## LPE O-18:0

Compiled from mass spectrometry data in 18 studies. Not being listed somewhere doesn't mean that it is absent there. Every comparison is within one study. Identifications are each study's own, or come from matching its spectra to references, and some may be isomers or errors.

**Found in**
• left ventricle (Homo sapiens)	2 studies
• skeletal muscle (Danio rerio)	1 study
• whole body (Haemonchus contortus)	1 study
• subcutaneous adipose tissue (Homo sapiens)	1 study
• visceral adipose tissue (Homo sapiens)	1 study
• brain organoids (Homo sapiens)	1 study
• A375 cells (Homo sapiens)	1 study
• A549 cells (Homo sapiens)	1 study
• A549 cells (Homo sapiens with Rickettsia parkeri)	1 study
• U2OS cells (Homo sapiens)	1 study
• MIA PaCa-2 cells (Homo sapiens)	1 study
• frontal cortex (Homo sapiens)	1 study
• blood plasma (Homo sapiens)	1 study
• RCC4 cells (Homo sapiens)	1 study
• adrenal gland (Mus musculus)	1 study
• feces (Mus musculus)	1 study
• small intestine (Mus musculus)	1 study
• testis (Mus musculus)	1 study
• blood plasma (Mus musculus)	1 study
• heart (Mus musculus)	1 study
• blood serum (Rattus norvegicus)	1 study
• lung (Rattus norvegicus)	1 study

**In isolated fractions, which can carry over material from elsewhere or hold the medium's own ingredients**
• frontal cortex, extracellular vesicles (Homo sapiens)	1 study

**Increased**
• high fat diet vs control diet, in CHCHD10 S55L heterozygous mice, in heart of 75-day-old mice: 2× (n=8)

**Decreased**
• pancreatic cancer vs healthy, in human blood plasma: 1.8× (n=104)